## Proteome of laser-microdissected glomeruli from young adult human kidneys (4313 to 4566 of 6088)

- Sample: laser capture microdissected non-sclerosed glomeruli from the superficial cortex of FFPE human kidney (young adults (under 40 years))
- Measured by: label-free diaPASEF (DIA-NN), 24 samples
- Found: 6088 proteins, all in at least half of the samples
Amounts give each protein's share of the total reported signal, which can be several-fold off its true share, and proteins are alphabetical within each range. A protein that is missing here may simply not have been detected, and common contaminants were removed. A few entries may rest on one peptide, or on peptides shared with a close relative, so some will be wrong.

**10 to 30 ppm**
ABCF2 (ATP-binding cassette sub-family F member 2); ACACA (Acetyl-CoA carboxylase 1); ACBD5 (Acyl-CoA-binding domain-containing protein 5); ADAM15 (Disintegrin and metalloproteinase domain-containing protein 15); ADI1 (Acireductone dioxygenase); AFAP1 (Actin filament-associated protein 1); AGFG2 (Arf-GAP domain and FG repeat-containing protein 2); AGPS (Alkyldihydroxyacetonephosphate synthase, peroxisomal); AKT1S1 (Proline-rich AKT1 substrate 1); ALG5 (Dolichyl-phosphate beta-glucosyltransferase); ANKRD13A (Ankyrin repeat domain-containing protein 13A).
ANKS1B (Ankyrin repeat and sterile alpha motif domain-containing protein 1B); ANO1 (Anoctamin-1); AP1S1 (AP-1 complex subunit sigma-1A); APOL3 (Apolipoprotein L3); ARHGAP5 (Rho GTPase-activating protein 5); ARHGEF10L (Rho guanine nucleotide exchange factor 10-like protein); ARHGEF26 (Rho guanine nucleotide exchange factor 26); ARSB (Arylsulfatase B); ASAP1 (Arf-GAP with SH3 domain, ANK repeat and PH domain-containing protein 1); ATG5 (Autophagy protein 5); ATP11A (Phospholipid-transporting ATPase IH).
BABAM1 (BRISC and BRCA1-A complex member 1); BAG5 (BAG family molecular chaperone regulator 5); BCAR3 (Breast cancer anti-estrogen resistance protein 3); C11orf52 (Uncharacterized protein C11orf52); CA4 (Carbonic anhydrase 4); CALCOCO1 (Calcium-binding and coiled-coil domain-containing protein 1); CAPN5 (Calpain-5); CCBE1 (Collagen and calcium-binding EGF domain-containing protein 1); CCDC102A (Coiled-coil domain-containing protein 102A); CD302 (CD302 antigen); CDC42EP3 (Cdc42 effector protein 3).
CDIPT (CDP-diacylglycerol--inositol 3-phosphatidyltransferase); CES1 (Liver carboxylesterase 1); CIAO2A (Cytosolic iron-sulfur assembly component 2A); CIAO3 (Cytosolic iron-sulfur assembly component 3); CISD1 (CDGSH iron-sulfur domain-containing protein 1); CLASP1 (CLIP-associating protein 1); CLDND1 (Claudin domain-containing protein 1); CLPB (Mitochondrial disaggregase); COG7 (Conserved oligomeric Golgi complex subunit 7); COG8 (Conserved oligomeric Golgi complex subunit 8); COMMD9 (COMM domain-containing protein 9).
COQ5 (2-methoxy-6-polyprenyl-1,4-benzoquinol methylase, mitochondrial); CPA4 (Carboxypeptidase A4); CSNK1E (Casein kinase I isoform epsilon); CYLD (Ubiquitin carboxyl-terminal hydrolase CYLD); DAPK1 (Death-associated protein kinase 1); DDX24 (ATP-dependent RNA helicase DDX24); DDX27 (Probable ATP-dependent RNA helicase DDX27); DGKA (Diacylglycerol kinase alpha); DHRS3 (Short-chain dehydrogenase/reductase 3); DHX16 (Pre-mRNA-splicing factor ATP-dependent RNA helicase DHX16); DIP2B (Disco-interacting protein 2 homolog B).
DMXL1 (DmX-like protein 1); DNAJC5 (DnaJ homolog subfamily C member 5); EBNA1BP2 (Probable rRNA-processing protein EBP2); EIF2B1 (Translation initiation factor eIF2B subunit alpha); ELAC2 (Zinc phosphodiesterase ELAC protein 2); EMID1 (EMI domain-containing protein 1); ENOSF1 (Mitochondrial enolase superfamily member 1); EPHA2 (Ephrin type-A receptor 2); EPHB4 (Ephrin type-B receptor 4); ERG (Transcriptional regulator ERG); F8A1 (40-kDa huntingtin-associated protein).
FBLN2 (Fibulin-2); FCN3 (Ficolin-3); FGGY (FGGY carbohydrate kinase domain-containing protein); FNDC3A (Fibronectin type-III domain-containing protein 3A); FOXC1 (Forkhead box protein C1); FUCA2 (Plasma alpha-L-fucosidase); GATAD2A (Transcriptional repressor p66-alpha); GDE1 (Glycerophosphodiester phosphodiesterase 1); GDPD3 (Lysophospholipase D GDPD3); GEMIN5 (Gem-associated protein 5); GIMAP7 (GTPase IMAP family member 7).
GLRX5 (Glutaredoxin-related protein 5, mitochondrial); GOLM2 (Protein GOLM2); GOSR1 (Golgi SNAP receptor complex member 1); GPLD1 (Phosphatidylinositol-glycan-specific phospholipase D); GPRC5C (G-protein coupled receptor family C group 5 member C); GRN (Progranulin); GSPT2 (Eukaryotic peptide chain release factor GTP-binding subunit ERF3B); GTF2B (Transcription initiation factor IIB); GTF3C1 (General transcription factor 3C polypeptide 1); GUCY1A2 (Guanylate cyclase soluble subunit alpha-2); HABP4 (Intracellular hyaluronan-binding protein 4).
HBG2 (Hemoglobin subunit gamma-2); HKDC1 (Hexokinase HKDC1); HMG20A (High mobility group protein 20A); HMOX2 (Heme oxygenase 2); HNRNPH2 (Heterogeneous nuclear ribonucleoprotein H2); ICAM3 (Intercellular adhesion molecule 3); ICOSLG (ICOS ligand); IGHV4-4 (Immunoglobulin heavy variable 4-4); IKBKG (NF-kappa-B essential modulator); INTS11 (Integrator complex subunit 11); ISCA1 (Iron-sulfur cluster assembly 1 homolog, mitochondrial).
KDM1A (Lysine-specific histone demethylase 1A); KDM3B (Lysine-specific demethylase 3B); KDR (Vascular endothelial growth factor receptor 2); KIAA1191 (Putative monooxygenase p33MONOX); KIFAP3 (Kinesin-associated protein 3); LCAT (Phosphatidylcholine-sterol acyltransferase); LIG3 (DNA ligase 3); LMBRD1 (Lysosomal cobalamin transport escort protein LMBD1); LRRC1 (Leucine-rich repeat-containing protein 1); LSM4 (U6 snRNA-associated Sm-like protein LSm4); LYAR (Cell growth-regulating nucleolar protein).
LYRM4 (LYR motif-containing protein 4); MAMDC2 (MAM domain-containing protein 2); MAP3K6 (Mitogen-activated protein kinase kinase kinase 6); MAP4K3 (Mitogen-activated protein kinase kinase kinase kinase 3); MARCKS (Myristoylated alanine-rich C-kinase substrate); ME3 (NADP-dependent malic enzyme, mitochondrial); MIOS (GATOR2 complex protein MIOS); MOCS1 (Molybdenum cofactor biosynthesis protein 1); MPG (DNA-3-methyladenine glycosylase); MRPL13 (Large ribosomal subunit protein uL13m); MRPL18 (Large ribosomal subunit protein uL18m).
MRPL41 (Large ribosomal subunit protein mL41); MRPL44 (Large ribosomal subunit protein mL44); MRPL45 (Large ribosomal subunit protein mL45); MRPS11 (Small ribosomal subunit protein uS11m); MRPS14 (Small ribosomal subunit protein uS14m); MRPS33 (Small ribosomal subunit protein mS33); MVK (Mevalonate kinase); MYO9B (Unconventional myosin-IXb); NACC1 (Nucleus accumbens-associated protein 1); NBEA (Neurobeachin); NCALD (Neurocalcin-delta).
NDUFAF2 (NADH dehydrogenase [ubiquinone] 1 alpha subcomplex assembly factor 2); NDUFAF5 (Arginine-hydroxylase NDUFAF5, mitochondrial); NDUFB6 (NADH dehydrogenase [ubiquinone] 1 beta subcomplex subunit 6); NELFE (Negative elongation factor E); NFIB (Nuclear factor 1 B-type); NIBAN1 (Protein Niban 1); NOP2 (28S rRNA (cytosine(4447)-C(5))-methyltransferase); NUDT19 (Acyl-coenzyme A diphosphatase NUDT19); NUDT9 (ADP-ribose pyrophosphatase, mitochondrial); NUP35 (Nucleoporin NUP35); OGFOD3 (2-oxoglutarate and iron-dependent oxygenase domain-containing protein 3).
OSBPL9 (Oxysterol-binding protein-related protein 9); OTULIN (Ubiquitin thioesterase otulin); P4HA2 (Prolyl 4-hydroxylase subunit alpha-2); PABIR1 (PPP2R1A-PPP2R2A-interacting phosphatase regulator 1); PANK2 (Pantothenate kinase 2, mitochondrial); PARP10 (Protein mono-ADP-ribosyltransferase PARP10); PARP9 (Protein mono-ADP-ribosyltransferase PARP9); PARS2 (Probable proline--tRNA ligase, mitochondrial); PATL1 (Protein PAT1 homolog 1); PCMTD1 (Protein-L-isoaspartate O-methyltransferase domain-containing protein 1); PDCD11 (Protein RRP5 homolog).
PDE6D (Retinal rod rhodopsin-sensitive cGMP 3',5'-cyclic phosphodiesterase subunit delta); PDGFB (Platelet-derived growth factor subunit B); PDZD8 (PDZ domain-containing protein 8); PEAK1 (Inactive tyrosine-protein kinase PEAK1); PEX14 (Peroxisomal membrane protein PEX14); PHF1 (PHD finger protein 1); PHKB (Phosphorylase b kinase regulatory subunit beta); PHRF1 (PHD and RING finger domain-containing protein 1); PIGS (GPI-anchor transamidase component PIGS); PITPNA (Phosphatidylinositol transfer protein alpha isoform); PLEK (Pleckstrin).
PLLP (Plasmolipin); POF1B (Protein POF1B); POGZ (Pogo transposable element with ZNF domain); POLR1D (DNA-directed RNA polymerases I and III subunit RPAC2); POTEI (POTE ankyrin domain family member I); PPP2R5B (Serine/threonine-protein phosphatase 2A 56 kDa regulatory subunit beta isoform); PPP4R1 (Serine/threonine-protein phosphatase 4 regulatory subunit 1); PRPSAP1 (Phosphoribosyl pyrophosphate synthase-associated protein 1); PSMG1 (Proteasome assembly chaperone 1); PTDSS1 (Phosphatidylserine synthase 1); PTPRB (Receptor-type tyrosine-protein phosphatase beta).
PUM1 (Pumilio homolog 1); PYGM (Glycogen phosphorylase, muscle form); RAB2B (Ras-related protein Rab-2B); RAB32 (Ras-related protein Rab-32); RBCK1 (RanBP-type and C3HC4-type zinc finger-containing protein 1); RBM12B (RNA-binding protein 12B); RFLNB (Refilin-B); RNF126 (E3 ubiquitin-protein ligase RNF126); RNF20 (E3 ubiquitin-protein ligase BRE1A); RPL37A (Large ribosomal subunit protein eL43); RPRD2 (Regulation of nuclear pre-mRNA domain-containing protein 2).
RUFY2 (RUN and FYVE domain-containing protein 2); RUFY3 (Protein RUFY3); RWDD1 (RWD domain-containing protein 1); RWDD4 (RWD domain-containing protein 4); SDHC (Succinate dehydrogenase cytochrome b560 subunit, mitochondrial); SEC24A (Protein transport protein Sec24A); SEC63 (Translocation protein SEC63 homolog); SELENOM (Selenoprotein M); SERPINA7 (Thyroxine-binding globulin); SHOC2 (Leucine-rich repeat protein SHOC-2); SLC13A3 (Na(+)/dicarboxylate cotransporter 3).
SLC2A9 (Solute carrier family 2, facilitated glucose transporter member 9); SLC7A8 (Large neutral amino acids transporter small subunit 2); SLC9A1 (Sodium/hydrogen exchanger 1); SLC9A6 (Sodium/hydrogen exchanger 6); SMARCA4 (SWI/SNF-related matrix-associated actin-dependent regulator of chromatin subfamily A member 4); SMARCD2 (SWI/SNF-related matrix-associated actin-dependent regulator of chromatin subfamily D member 2); SORL1 (Sortilin-related receptor); SPON1 (Spondin-1); SRA1 (Steroid receptor RNA activator 1); SREK1 (Splicing regulatory glutamine/lysine-rich protein 1); SRR (Serine racemase).
SRXN1 (Sulfiredoxin-1); ST3GAL6 (Type 2 lactosamine alpha-2,3-sialyltransferase); ST6GALNAC3 (Alpha-N-acetylgalactosaminide alpha-2,6-sialyltransferase 3); STARD10 (START domain-containing protein 10); STAT2 (Signal transducer and activator of transcription 2); STX18 (Syntaxin-18); STX6 (Syntaxin-6); SYAP1 (Synapse-associated protein 1); TBL3 (Transducin beta-like protein 3); TCAF1 (TRPM8 channel-associated factor 1); TFCP2 (Alpha-globin transcription factor CP2).
TFIP11 (Tuftelin-interacting protein 11); TIMM10B (Mitochondrial import inner membrane translocase subunit Tim10 B); TIMM21 (Mitochondrial import inner membrane translocase subunit Tim21); TLE3 (Transducin-like enhancer protein 3); TLE5 (TLE family member 5); TMED1 (Transmembrane emp24 domain-containing protein 1); TMEM94 (Transmembrane protein 94); TMX2 (Thioredoxin-related transmembrane protein 2); TOR1AIP2 (Torsin-1A-interacting protein 2); TRAPPC1 (Trafficking protein particle complex subunit 1); TRAPPC12 (Trafficking protein particle complex subunit 12).
TRAPPC13 (Trafficking protein particle complex subunit 13); TRIM32 (E3 ubiquitin-protein ligase TRIM32); TRIM38 (E3 ubiquitin-protein ligase TRIM38); TRIP11 (Thyroid receptor-interacting protein 11); TRMT2A (tRNA (uracil-5-)-methyltransferase homolog A); TSPYL5 (Testis-specific Y-encoded-like protein 5); TUBB8 (Tubulin beta-8 chain); TXNDC9 (Thioredoxin domain-containing protein 9); UBAP2 (Ubiquitin-associated protein 2); UBR3 (E3 ubiquitin-protein ligase UBR3); VKORC1L1 (Vitamin K epoxide reductase complex subunit 1-like protein 1).
VPS8 (Vacuolar protein sorting-associated protein 8 homolog); WDR26 (WD repeat-containing protein 26); WDR45B (WD repeat domain phosphoinositide-interacting protein 3); WDR48 (WD repeat-containing protein 48); WDR54 (WD repeat-containing protein 54); WDR70 (WD repeat-containing protein 70); WWP2 (NEDD4-like E3 ubiquitin-protein ligase WWP2); YME1L1 (ATP-dependent zinc metalloprotease YME1L1); ZDHHC5 (Palmitoyltransferase ZDHHC5); ZFP36L1 (mRNA decay activator protein ZFP36L1); ZFP36L2 (mRNA decay activator protein ZFP36L2).
ZZEF1 (Zinc finger ZZ-type and EF-hand domain-containing protein 1).